## I79_016148, Eukaryotic translation initiation factor 4 gamma 2 in Cricetulus griseus

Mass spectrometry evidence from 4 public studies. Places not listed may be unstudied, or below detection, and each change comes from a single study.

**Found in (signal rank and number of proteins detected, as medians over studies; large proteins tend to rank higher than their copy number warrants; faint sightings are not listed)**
CHO-K1GS cells	no. 400 of 4700 (1 study)
CHO-K1 cells	no. 580 of 4400 (3 studies, 230 to 640)

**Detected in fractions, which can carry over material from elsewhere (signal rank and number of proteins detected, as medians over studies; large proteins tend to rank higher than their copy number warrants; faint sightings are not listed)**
CHO cells, subcellular fractions pooled	no. 740 of 4600 (1 study)